## N-Carbamoylaspartic acid

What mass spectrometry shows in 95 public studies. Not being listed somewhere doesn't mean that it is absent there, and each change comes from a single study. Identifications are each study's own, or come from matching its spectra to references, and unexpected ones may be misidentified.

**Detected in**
infected red blood cells (Plasmodium falciparum with Homo sapiens) | 13 studies
liver (Mus musculus) | 6 studies
left ventricle (Homo sapiens) | 4 studies
cultured cells (Escherichia coli) | 3 studies
blood plasma (Homo sapiens) | 3 studies
feces (Homo sapiens) | 3 studies
cecal contents (Mus musculus) | 3 studies
bone marrow-derived macrophages (Mus musculus) | 3 studies
heart (Mus musculus) | 3 studies
kidney (Mus musculus) | 3 studies
urine (Homo sapiens) | 2 studies
right ventricle (Homo sapiens) | 2 studies
blood serum (Mus musculus) | 2 studies
feces (Mus musculus) | 2 studies
skeletal muscle (Mus musculus) | 2 studies
lung (Mus musculus) | 2 studies
merozoites (Babesia divergens) | 1 study
blood plasma (Bos taurus) | 1 study
uterine fluid (Bos taurus) | 1 study
whole animal (Caenorhabditis elegans) | 1 study
L1 larva (Caenorhabditis elegans) | 1 study
prostate (Homo sapiens) | 1 study
PC-3 cells (Homo sapiens) | 1 study
HepG2 cells (Homo sapiens) | 1 study
fibroblasts (Homo sapiens) | 1 study
HT-1080 cells (Homo sapiens) | 1 study
HK-2 cells (Homo sapiens) | 1 study
786-O cells (Homo sapiens) | 1 study
786-M1A cells (Homo sapiens) | 1 study
786-M2A cells (Homo sapiens) | 1 study
U2OS cells (Homo sapiens) | 1 study
brain organoids (Homo sapiens) | 1 study
fallopian tube epithelial cells (Homo sapiens) | 1 study
ovarian cancer cells (Homo sapiens) | 1 study
multiple myeloma cells (Homo sapiens) | 1 study
blood serum (Homo sapiens) | 1 study
skin-derived cells (Homo sapiens) | 1 study
lymphoblastoid cells (Homo sapiens) | 1 study
lung tumor (Homo sapiens) | 1 study
MIA PaCa-2 cells (Homo sapiens) | 1 study
IMR-90 cells (Homo sapiens) | 1 study
A549 cells (Homo sapiens) | 1 study
H1299 cells (Homo sapiens) | 1 study
A-498 cells (Homo sapiens) | 1 study
UMRC-2 cells (Homo sapiens) | 1 study
UMRC-6 cells (Homo sapiens) | 1 study
right atrium (Homo sapiens) | 1 study
pupa (Megachile rotundata) | 1 study
juvenile (Metacarcinus magister) | 1 study
cecal contents (Mus musculus with Clostridioides difficile) | 1 study
kidney cortex (Mus musculus) | 1 study
blood plasma (Mus musculus) | 1 study
soft tissue sarcoma (Mus musculus) | 1 study
cecal contents (Mus musculus with Bacteroides thetaiotaomicron with Clostridium sporogenes with Escherichia coli) | 1 study
cecal contents (Mus musculus with Bacteroides thetaiotaomicron with Clostridium sporogenes with Escherichia coli with Clostridioides difficile) | 1 study
CD4+ T cells (Mus musculus) | 1 study
stress erythroid progenitors (Mus musculus) | 1 study
hematopoietic stem and progenitor cells (Mus musculus) | 1 study
intestinal epithelial cells (Mus musculus) | 1 study
Fh1fl/fl cells (Mus musculus) | 1 study
Fh1-/- cells (Mus musculus) | 1 study
kidney epithelial cells (Mus musculus) | 1 study
cerebral cortex (Mus musculus) | 1 study
eye organoids (Mus musculus) | 1 study
colon contents (Mus musculus) | 1 study
brown adipose tissue (Mus musculus) | 1 study
small cell lung cancer cells (Mus musculus) | 1 study
T cells (Mus musculus) | 1 study
spleen (Mus musculus) | 1 study
CD8+ T cells (Mus musculus) | 1 study
cultured cells (Plasmodium falciparum) | 1 study
infected red blood cells (Plasmodium falciparum) | 1 study
liver (Rattus norvegicus) | 1 study
feces (microbial community with Homo sapiens) | 1 study
cultured cells (microbial community) | 1 study
lake water column (microbial community) | 1 study

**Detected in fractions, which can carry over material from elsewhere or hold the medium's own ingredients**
cultured cells, culture medium (Escherichia coli) | 1 study
heart interstitial fluid, interstitial fluid (Mus musculus) | 1 study
kidney interstitial fluid, interstitial fluid (Mus musculus) | 1 study
liver interstitial fluid, interstitial fluid (Mus musculus) | 1 study
lung interstitial fluid, interstitial fluid (Mus musculus) | 1 study
culture medium (Mus musculus) | 1 study

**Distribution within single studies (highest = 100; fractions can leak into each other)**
Mus musculus: lung 100, kidney 73, liver 48, heart 22
Homo sapiens: 786-M2A cells 100, HK-2 cells 51, 786-O cells 36, 786-M1A cells 32

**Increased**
786-M2A ccRCC cells vs HK2 renal epithelial cells [human 786-M2A clear cell renal carcinoma metastatic cells cultured in Plasmax with 2.5% FBS vs human HK2 renal proximal tubule epithelial cells cultured in Plasmax with 2.5% FBS]: 2.2x (n=12)
IL-4 (20 ng/ml, 16 h) vs untreated, in wild-type [bone marrow-derived macrophages from C57BL/6J mice]: 22x (n=4)
24 h after C. difficile challenge vs before challenge [cecal content of cefoperazone-treated adult C57BL/6 mice]: 4.1x (n=7)
neuron-specific Depdc5 knockout vs wild type, both fed [cerebral cortex of 6-9 week old mice]: 2.1x (n=10)
atovaquone vs DMSO [trophozoite-stage Plasmodium falciparum 3D7 parasites in cultured human red blood cells]: 97x (n=4)
high-cellulose purified diet with 8% inulin vs low-fiber purified diet, both with anti-PD-1 [feces of female C57BL/6J mice bearing subcutaneous tumors]: 30x (n=6)
exosomes containing CtBP2 vs exosomes lacking CtBP2 [human IMR90 fibroblasts treated with mouse embryonic fibroblast exosomes]: 2.2x (n=3)
atovaquone (10 nM, 2.5 h) vs untreated [Plasmodium falciparum 3D7-infected human red blood cells in culture]: 4.5x (n=11)
atovaquone (10x IC50, 2.5 h) vs untreated, drug-sensitive D6 strain [trophozoite-stage Plasmodium falciparum-infected human red blood cells]: 9x (n=3)
atovaquone (10x IC50, 2.5 h) vs untreated [MACS-purified trophozoite-stage Plasmodium falciparum-infected red blood cells from culture]: 14x (n=3)
CK-2-68 (10x IC50, 2.5 h) vs untreated [MACS-purified trophozoite-stage Plasmodium falciparum-infected red blood cells from culture]: 13x (n=3)
RYL-552 (10x IC50, 2.5 h) vs untreated [MACS-purified trophozoite-stage Plasmodium falciparum-infected red blood cells from culture]: 4.4x (n=3)
atovaquone (10x IC50, 2.5 h) vs untreated [MACS-purified trophozoite-stage Plasmodium falciparum 3D7-infected human red blood cells]: 21x (n=3)
MMV1578884 (10x IC50, 2.5 h) vs no drug [purified 3D7 Plasmodium falciparum-infected human red blood cells]: 4.7x (n=3)
compound 25 vs DMSO [magnet-purified trophozoite-stage Plasmodium falciparum 3D7-infected human red blood cells]: 13x (n=4)
atovaquone vs DMSO [magnet-purified trophozoite-stage Plasmodium falciparum 3D7-infected human red blood cells]: 56x (n=4)
atovaquone (10x IC50, 2.5 h) vs no drug [magnetically purified Plasmodium falciparum 3D7-infected red blood cells]: 9.2x (n=3)
rapamycin-induced PfGNA1 knockout vs DMSO control [P. falciparum II3 gna1-3xHA-loxP parasites in infected human red blood cells, schizont stage]: 1.7x (n=4)
10 nM atovaquone (2.5 h) vs untreated [purified trophozoite-stage Plasmodium falciparum 3D7 parasites in infected human red blood cells, in culture]: 42x (n=4)
atovaquone (10x IC50, 2.5 h) vs no drug [MACS-purified trophozoite-stage Plasmodium falciparum 3D7 infected red blood cells]: 28x (n=3)
atovaquone (10x IC50, 2.5 h) vs no drug [MACS-purified trophozoite-stage Plasmodium falciparum Dd2 infected red blood cells]: 51x (n=3)
atovaquone (10 nM, 2.5 h) vs DMSO [magnet-purified Plasmodium falciparum 3D7-infected human red blood cells]: 12x (n=3, technical repeats)
8TTE vs DMSO control [MACS-purified Plasmodium falciparum 3D7 infected human red blood cells at about 24 h post-invasion]: 1.6x (n=9)
atovaquone vs DMSO control [MACS-purified Plasmodium falciparum 3D7 infected human red blood cells at about 24 h post-invasion]: 4.5x (n=9)
Dars2 knockout vs control, both Dars2 fl/fl mice given tamoxifen [intestinal epithelial cells from the proximal small intestine of adult Dars2 fl/fl mice]: 5.9x (n=8)
ischemic cardiomyopathy vs donor, males [left ventricular myocardium of human hearts]: 3.1x (n=7)
dilated cardiomyopathy vs donor, males [left ventricular myocardium of human hearts]: 2.1x (n=7)
cows with metritis vs matched cows without metritis, on the day of metritis diagnosis [uterine fluid of Holstein dairy cows]: 1.7x (n=52)

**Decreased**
LPS priming and ATP stimulation vs untreated [bone marrow-derived macrophages from mice, cultured with L929-conditioned medium]: 3800x (n=4)
PTEN, TP53, CDKN2A and CDKN2B knockout vs wild type, both 1 month old [human iPSC-derived brain organoids]: 2.2x (n=5)
Pgd knockout vs Pgd flox/flox control [activated splenic CD8+ T cells from mice, cultured 24 h with anti-CD3, anti-CD28 and IL-2]: 4.3x (n=3)
amoxicillin vs vehicle [luminal contents of the cecum of C57BL/6 mice]: 17x (n=6)
MOPS rich medium vs MOPS minimal medium, growth stages pooled [Escherichia coli BW25113 cells grown in MOPS rich medium vs Escherichia coli BW25113 cells grown in MOPS minimal medium with glucose]: 15x (n=12)
amoxicillin vs vehicle [luminal contents of the distal small intestine of C57BL/6 mice]: 10x (n=6)
SUCLA2-mutant patient vs control fibroblasts, after 5 days in low serum [cultured human fibroblasts from patients]: 49x (n=7)
ML162 (10 µM, 2 h) vs DMSO [human HT1080 cells]: 44x (n=3)
ML210 (10 µM, 2 h) vs DMSO [human HT1080 cells]: 2.3x (n=3)
RSL3 (10 µM, 2 h) vs DMSO [human HT1080 cells]: 18x (n=3)
MMV019721 (10x IC50, 2.5 h) vs untreated [magnetically enriched Plasmodium falciparum 3D7-infected human red blood cells in culture]: 2.4x (n=6)
MMV084978 (10x IC50, 2.5 h) vs untreated [magnetically enriched Plasmodium falciparum 3D7-infected human red blood cells in culture]: 3.7x (n=6)
MLN0128 (10x IC50, 2.5 h) vs untreated [MACS-purified trophozoite-stage Plasmodium falciparum 3D7-infected human red blood cells]: 1.9x (n=3)
halofuginone (10x IC50, 2.5 h) vs no drug [purified 3D7 Plasmodium falciparum-infected human red blood cells]: 2.3x (n=3)
MMV1081413 (10x IC50, 2.5 h) vs no drug [purified 3D7 Plasmodium falciparum-infected human red blood cells]: 1.6x (n=3)
tadalafil analogue compound 19 (10x IC50, 2.5 h) vs DMSO [magnet-purified Plasmodium falciparum 3D7-infected human red blood cells]: 2.7x (n=3, technical repeats)
vitamin A-deficient diet vs regular chow, in wild type mice [kidney cortex of adult male C57BL/6 mice]: 4.3x (n=4)
TRACK transgenic vs wild type, both on regular chow [kidney cortex of adult male C57BL/6 mice]: 5.4x (n=4)
amoxicillin vs vehicle [luminal contents of the mid small intestine of C57BL/6 mice]: 9.5x (n=6)
ASCL1-high neuroendocrine floaters vs ASCL1-low non-neuroendocrine stickers [small cell lung cancer cells derived from Rb1/Trp53 floxed (RP) mouse tumours]: 1.8x (n=10)
E8I-Cre ATF4 transgene expression vs no-Cre control [CD3/CD28-activated OT-1 T cells from mouse splenocytes]: 4.5x (n=4)
ginsenosides (0.25 mg/mL, 12 h) vs untreated [cultured human tumor cells]: 12x (n=6)
fasting for 4 hours vs fed ad libitum [whole Caenorhabditis elegans worms]: quantified only in fed (n=3)

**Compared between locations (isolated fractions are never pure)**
kidney vs heart [Mus musculus]: 2.4x higher (n=8)
liver vs heart [Mus musculus]: 1.9x higher (n=8)
lung vs heart [Mus musculus]: 4.7x higher (n=7)
lung vs heart interstitial fluid [Mus musculus interstitial fluid]: 2.3x higher (n=8)